# Mus musculus Sult1c2 (Sulfotransferase 1C2) [Q9D939]

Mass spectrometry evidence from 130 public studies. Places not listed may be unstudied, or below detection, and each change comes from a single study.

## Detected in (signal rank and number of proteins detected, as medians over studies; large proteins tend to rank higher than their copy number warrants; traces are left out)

  gastric epithelial cells; no. 110 of 4400 (1 study)
  stomach; no. 400 of 7700 (3 studies, 170 to 670)
  intestinal crypts; no. 490 of 4100 (1 study)
  proximal colon; no. 790 of 5900 (1 study)
  kidney; no. 820 of 5100 (27 studies, middle half 710 to 1200)
  kidney tubules; no. 950 of 6100 (2 studies, 770 to 1100)
  reprogrammed hepatocytes; no. 760 of 3800 (1 study)
  pancreatic cancer cells; no. 1100 of 7100 (1 study)
  pancreas; no. 1200 of 7400 (2 studies, 1200 to 1300)
  kidney abscess (Mus musculus with Staphylococcus aureus); no. 680 of 2100 (1 study)
  large intestine; no. 1400 of 7300 (1 study)
  cecum; no. 1100 of 4200 (1 study)
  distal colon; no. 1300 of 6000 (1 study)
  kidney cortex; no. 780 of 1700 (2 studies, 520 to 1000)
  renal proximal tubule cells; no. 980 of 2000 (1 study)
  glomerulus; no. 1600 of 5100 (4 studies, 1100 to 1800)
  AML12 cells; no. 1800 of 5800 (2 studies, 1400 to 2300)
  pancreatic cancer organoids; no. 1700 of 5100 (1 study)
  colon epithelium (Mus musculus with Citrobacter rodentium); no. 1900 of 6300 (1 study)
  colon enterocytes; no. 960 of 1500 (1 study)
  glomeruli; no. 2500 of 9700 (1 study)
  pancreatic islets; no. 2400 of 8400 (3 studies, 2300 to 3000)
  colonic mucus; no. 1100 of 1500 (1 study)
  kidney (Mus musculus with Mouse kidney parvovirus); no. 1200 of 2100 (1 study)
  colon epithelial cells; no. 2100 of 5800 (4 studies, 1400 to 2200)
  colon absorptive progenitor cells; no. 1100 of 1600 (1 study)
  iKras PDAC cells; no. 2100 of 5100 (1 study)
  Paneth cells (Mus musculus with Salmonella enterica); no. 2200 of 4600 (1 study)
  liver; no. 2400 of 5400 (51 studies, middle half 2000 to 2900)
  Paneth cells; no. 2300 of 4600 (1 study)
  colon; no. 2100 of 3900 (9 studies, middle half 1200 to 2800)
  intestinal epithelial cells; no. 2900 of 7300 (1 study)
  kidney glomerulus; no. 3500 of 8800 (1 study)
  colon (Mus musculus with Citrobacter rodentium); no. 2700 of 4700 (1 study)
  intestine; no. 3100 of 5300 (2 studies, 1600 to 4500)
  hepatocytes; no. 3800 of 7700 (2 studies)
  brain endothelial cells; no. 4400 of 7200 (1 study)
  brain; no. 5100 of 8300 (2 studies, 4000 to 6100)
  hepatoma cells; no. 5300 of 8600 (1 study)
  forebrain; no. 5100 of 7600 (1 study)

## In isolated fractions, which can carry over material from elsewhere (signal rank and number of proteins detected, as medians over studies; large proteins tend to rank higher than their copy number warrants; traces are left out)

  kidney, nuclear extract; no. 540 of 7200 (1 study)
  liver, cytoplasm; no. 1800 of 6600 (1 study)

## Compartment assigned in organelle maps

  cytoplasm; liver

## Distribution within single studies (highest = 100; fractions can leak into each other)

  kidney 100, brain 26, liver 20
  kidney 100
  kidney 100, liver 33, brain 22
  stomach 100, kidney 27, large intestine 24

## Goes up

  24 h starvation vs untreated, in cultured Kras-driven mouse cancer cells (PMXS vector control line): 1.5× (n=3)
  differentiated enterocyte-like state (Wnt inhibition with IWP-2) vs crypt-like state (Wnt stimulation with CHIR99021), in mini-gut organoids grown from mouse Lgr5+ intestinal stem cells in Matrigel: 9.7× (n=3)
  differentiated (Wnt inhibition, IWP-2) vs crypt-like (Wnt stimulation, CHIR99021), in mini-gut organoids grown in Matrigel from mouse Lgr5+ intestinal stem cells: 9.4× (n=3)
  4-OHT-induced Cdk8 deletion (Cdk8/19 knockout) vs ethanol vehicle, in small intestinal organoids from VillinCreER T2 Cdk8 flox/flox Cdk19 knockout mice: 2.4× (n=3)
  4 weeks vs 1 week of age, in kidney of C57BL/6J mice: 4.2× (n=10)
  ethanol vs untreated, in wild-type cells, in mouse kidney medullary (KM) cells: quantified only in WT EtOH (n=3)
  NPLC0393 vs no NPLC0393, both with CCl4, in liver of male C57BL/6 mice: 1.4× (n=3)
  IMT vs vehicle, both on a chow diet, in liver tissue of adult male C57BL/6N mice on a chow diet: 2.1× (n=3)
  high-fat diet vs chow diet, both vehicle-treated, in liver tissue of adult male C57BL/6N mice on a high-fat diet vs liver tissue of adult male C57BL/6N mice on a chow diet: 2.5× (n=3)
  hepatocyte Tsc1 knockout vs wild type, in livers of adult female mice after 24 h fasting: 2.7× (n=4)
  advanced NASH (fibrotic) vs normal, in liver of mice: 1.7× (n=8)
  liver-specific Lonp1 knockout vs wild type, in liver of mice: 2× (n=3)
  high-fat diet vs normal chow diet, in liver of mice: 1.7× (n=8)

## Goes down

  trametinib plus nintedanib (3 days) vs untreated, in secreted proteins in concentrated culture supernatant of mouse 9091 pancreatic cancer cells: quantified only in 9091 control (n=3)
  DSS colitis vs untreated, in FFPE colon tissue of mice: 3× (n=3)
  epithelial Dhps deletion vs floxed control, both infected with Citrobacter rodentium, in isolated colonic epithelial cells of mice: 3.1× (n=3)
  wild-type C. rodentium-attached cells (6 dpi) vs uninfected, in EpCAM+ colonic epithelial cells sorted from distal colon of C57BL/6 mice: 1.7× (n=3)
  CRM12 C. rodentium-attached cells (6 dpi) vs uninfected, in EpCAM+ colonic epithelial cells sorted from distal colon of C57BL/6 mice: 1.6× (n=3)
  Kras G12D induction (doxycycline 24 h) vs uninduced, in organic phase (non-RNA-bound) protein fraction (OOPS) of mouse iKras pancreatic ductal adenocarcinoma cells: 2.4× (n=8)
  Kras G12D induction (doxycycline 24 h) vs uninduced, in mouse iKras pancreatic ductal adenocarcinoma cells: 2.9× (n=2)
  wild-type Citrobacter rodentium infection vs uninfected, in intestinal epithelial cells isolated from the colon of mice: 2.4× (n=2)
  hymeglusin vs untreated control, in mouse small intestinal organoids grown in culture: 2.3× (n=3)
  unilateral ureteral obstruction vs sham operation, in kidney of adult mice: 3.1× (n=5)
  CCl4 vs olive oil control, in liver of male C57BL/6 mice: 1.6× (n=3)
  4 weeks vs 1 week of age, in liver of C57BL/6J mice: 3.5× (n=10)
  hepatocyte Tsc1 knockout with RagA GTP vs wild type, in livers of adult female mice after 24 h fasting: 1.7× (n=4)
  cold (5 °C) vs thermoneutral (30 °C), 3 weeks, in liver of male C57BL/6J mice: 1.7× (n=8)
  cerulein-induced acute pancreatitis vs sham, in pancreas of mice: 1.6× (n=6)
  treated vs untreated, in proximal colon of mice: 1.8× (n=8)

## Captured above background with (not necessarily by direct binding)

  cilia-targeted BioID2 vs BioID2 alone, both wild type, in streptavidin pull-downs from biotin-labelled mouse IMCD3 cells: 6.5× (n=6, technical repeats)
  cilia-targeted BioID2 vs BioID2 alone, in Dlg1 knockout cells, in streptavidin pull-downs from mouse IMCD3 cells expressing BioID2 fusion constructs: 5.4× (n=6, technical repeats)

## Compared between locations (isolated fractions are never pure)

  secretory progenitors and deep crypt secretory cells vs stem cells, in Mus musculus: 3.3× higher (n=3)
  distal vs proximal colon epithelium, in Mus musculus: 2× lower (n=4)
  kidney vs brain, in Mus musculus: 3.8× higher (n=2)
  kidney vs brain, in Mus musculus: 4.4× higher (n=2)
  kidney vs liver, ZT4, in Mus musculus nuclear extract: 20× higher (n=3)
  kidney vs liver, ZT7, in Mus musculus nuclear extract: 11× higher (n=3)
  kidney vs liver, ZT10, in Mus musculus nuclear extract: 5.1× higher (n=3)
  liver vs brain, in Mus musculus: 1.5× higher (n=2)
  lung vs kidney, in Mus musculus: quantified only in kidney (n=3)
  lung vs liver, ZT7, in Mus musculus nuclear extract: quantified only in Liver ZT7 (n=3)
  lung vs liver, ZT10, in Mus musculus nuclear extract: quantified only in Liver ZT10 (n=3)

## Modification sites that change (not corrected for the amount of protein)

  T4 phosphorylation (Q9D939): Fgfr2 lacking exon 18 overexpression vs GFP, in mouse NMuMG mammary epithelial cells stably expressing the indicated construct: 5.1× lower (n=4)
  T4 phosphorylation (Q9D939): Fgfr2 lacking exon 18 vs full-length Fgfr2, in mouse NMuMG mammary epithelial cells stably expressing the indicated construct: 4.1× lower (n=4)
  T4 phosphorylation (Q9D939): Fgfr2 lacking exon 18 fused to Bicc1 vs full-length Fgfr2 fused to Bicc1, in mouse NMuMG mammary epithelial cells stably expressing the indicated construct: 1.7× lower (n=3)